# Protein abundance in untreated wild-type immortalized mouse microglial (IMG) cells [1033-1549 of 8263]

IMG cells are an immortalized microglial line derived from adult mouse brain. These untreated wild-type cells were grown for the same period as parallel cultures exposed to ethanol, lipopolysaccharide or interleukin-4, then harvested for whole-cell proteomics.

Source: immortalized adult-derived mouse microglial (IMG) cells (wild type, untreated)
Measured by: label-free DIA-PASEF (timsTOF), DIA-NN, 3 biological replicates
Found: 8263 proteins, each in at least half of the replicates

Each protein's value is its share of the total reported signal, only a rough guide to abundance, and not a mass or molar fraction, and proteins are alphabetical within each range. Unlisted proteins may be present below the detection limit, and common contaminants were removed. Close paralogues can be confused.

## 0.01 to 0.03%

Aacs
Abhd12
Acadl
Acadvl
Acin1
Acp6
Actl6a
Acy1
Adi1
Adss1
Afg3l2
Agpat4
Agps
Ahnak2
Ak2
Akap8
Akr1b8
Akr1e2
Alcam
Aldoc
Alg5
Ankrd44
Anxa11
Anxa7
Ap1b1
Ap1m1
Ap2a1
Ap3b1
Ap3m1
Apeh
Arhgap1
Arl3
Arln
Arpc3
Asah1
Atad1
Atad3a
Atg7
Atp5f1e
Atp6ap1
Atp6v1e1
Atp8a1
Atrx
Atxn10
Atxn2l
Basp1
Baz1b
Bcap31
Bin1
Bola1
Bola2
Bpnt1
Btbd1
Bzw2
C2cd2
Camk1
Camlg
Cars1
Casp1
Cbx1
Cbx5
Ccar1
Cd2bp2
Cd63
Cd9
Cd93
Cdk6
Celf2
Cep89
Cept1
Cers2
Clec16a
Clic4
Clint1
Clptm1
Cltb
Cmas
Cnih4
Colgalt1
Comt
Copg2
Cops2
Cops3
Cops5
Cops6
Coro1b
Cox5a
Cpne1
Cpne3
Cpsf3
Cpsf6
Crkl
Csf1r
Csnk2b
Ctbp1
Ctbp2
Ctc1
Ctps1
Cycs
Cyfip1
Dcps
Dctn2
Ddi2
Ddx10
Ddx24
Ddx27
Ddx46
Degs1
Denr
Dhrs7b
Dhx30
Diaph1
Dis3
Dnaja3
Dnm1
Dock2
Drg1
Dstn
Dync1i2
Dynll1
Dynlrb1
Dynlt1
Eci1
Efhd2
Eif1a
Eif2b1
Eif4g2
Eif5
Elmo1
Elob
Elp3
Emd
Emg1
Erap1
Erbin
Ergic1
Erlin2
Erp44
Esyt1
Etv4
FAM120A
Fam98a
Fhod1
Fip1l1
Fkbp8
Fmnl3
Fnbp1
Fnbp4
Ftl1
Fto
Fubp3
Fuca1
Fundc2
Fxr1
Galnt7
Gatm
Gba1
Gclm
Gcn1
Gfpt1
Gfus
Glg1
Glo1
Gm5478
Gmip
Gmpr2
Gnao1
Gns
Gorasp2
Gpd2
Gpx4
Grb2
Grk2
Gstp1
Gyg1
H1-1
H6pd
Haus4
Hcfc1
Hdac1
Heatr1
Hk1
Hmgcl
Hmgn5
Hnrnpdl
Hnrnpll
Hpgds
Hsd17b11
Hspa1b/Hspa1a
Htra2
Huwe1
Iars2
Icam1
Idi1
Igf2r
Ik
Ilf2
Ilk
Impa2
Inpp5d
Inppl1
Insrr
Ipo4
Isoc1
Itga4
Kcnab2
Kif5b
Kpna6
Larp4
Las1l
Ldah
Lilrb4a
Lims1
Llph
Lman1
Lnpep
Lonp1
Lrpap1
Lrrfip1
Lsm6
Luc7l
Lypla1
Macf1
Mad2l1
Magoh
Map1s
Map2k1
Map4
Mat2b
Mbnl2
Mcts1
Mecr
Memo1
Mia3
Micos10
Mki67
Mmut
Mob1a
Mogs
Mon2
Morf4l1
Mpeg1
Mpp1
Mpp7
Mri1
Mrpl12
Mrpl15
Mrps22
Mrps30
Mrps31
Msh6
Mt1
Mtarc2
Mtch2
Mtco1
Mthfd2
Mtpn
Mtrex
Myef2
Myg1
Myl12b
Myo1g
Naa10
Naa15
Naa50
Nat10
Nav2
Nceh1
Ncf1
Ncf4
Ncln
Ndufa10
Ndufa13
Ndufa8
Ndufb3
Ndufs2
Ndufs3
Ndufs7
Ndufs8
Ndufv1
Nhp2
Niban2
Nit2
Nmd3
Nmral1
Noa1
Noc2l
Nol11
Nom1
Nomo1
Nop14
Npc1
Npepps
Nptn
Nrdc
Nsa2
Nudcd2
Nup155
Nup205
Nup214
Nup50
Nup54
Nup88
Nup98
Nxf1
Ogt
Osbp
Otub1
P10404, MLV-related proviral Env polyprotein
Pacsin2
Pak1ip1
Pbdc1
Pbk
Pbrm1
Pck2
Pdap1
Pdcd6
Pdxdc1
Pgls
Pgm1
Pgm5
Pgp
Pik3cb
Pin1
Pla2g4a
Pld3
Pld4
Plod1
Pmpca
Pmpcb
Pnma5
Polr1b
Polr1c
Polr2e
Polr3f
Pon3
Pop1
Ppih
Ppil1
Ppm1b
Ppm1g
Ppp2r2a
Ppp4c
Ppp5c
Ppp6c
Pqbp1
Prc1
Prepl
Prkar1a
Prkcd
Psip1
Psmb8
Psmc4
Psmd12
Psmd5
Psmd6
Psme3
Psmg1
Psmg2
Ptbp3
Pum3
Purb
Pus7
Pwp2
Pycr3
Rab10
Rab18
Rab21
Rab6a
Rae1
Raf1
Ralgapb
Ranbp3
Rbm12
Rdh11
Rdx
Reep5
Rel
Rer1
Rheb
Romo1
Rpa2
Rps26
Rps6ka1
Rraga
Rrp12
Rrp1b
Rrs1
Rsbn1
Rtf1
S100a4
Safb
Samhd1
Samm50
Sart1
Scamp1
Scamp2
Scamp3
Sdcbp
Sdhc
Sec11a
Sec13
Sec23b
Sec24c
Sec31a
Sec63
Sephs1
Sf1
Sf3a3
Sgta
Slc1a5
Slc25a10
Slc25a11
Slc25a12
Slc6a6
Slc7a5
Smarca4
Smarca5
Smarcc1
Smc2
Smc3
Smpdl3b
Smu1
Snrpa
Snrpa1
Snrpb2
Snw1
Snx1
Snx3
Spcs3
Specc1
Spns1
Srpk1
Srpra
Srrm1
Srsf11
Srsf9
Ssbp1
Stap1
Stk24
Stk4
Stom
Stoml2
Strn
Stt3b
Stx4
Supt4h1a/Supt4h1b
Syngr1
Tbc1d15
Tbcb
Tbl3
Tcof1
Thoc1
Thumpd1
Tigd2
Timm50
Tjp3
Tm9sf4
Tmed5
Tmem165
Tmem33
Tmem43
Tmsb10
Tmx1
Tmx3
Tomm34
Tomm6
Tomm70
Tpm1
Tpm3
Tpr
Tprg1l
Tra2a
Trappc9
Trmt2a
Trpv2
Tsfm
Tsg101
Tsr1
Ttc1
Ttyh2
Tyw5
Uap1
Ube2k
Ube2z
Ubqln1
Ubr4
Uchl1
Uchl3
Uchl5
Ugt1a6
Uhrf1
Upf1
Uqcrfs1
Utp18
Utp3
Utp4
Vac14
Vapb
Vav1
Vrk1
Vwa5a
Was
Wdfy4
Wdr18
Wdr3
Wdr36
Wdr5
Wdr70
Wdr82
Xpot
Xrn2
Yme1l1
Ywhah
Zfp36l2
Zmpste24
Zmynd11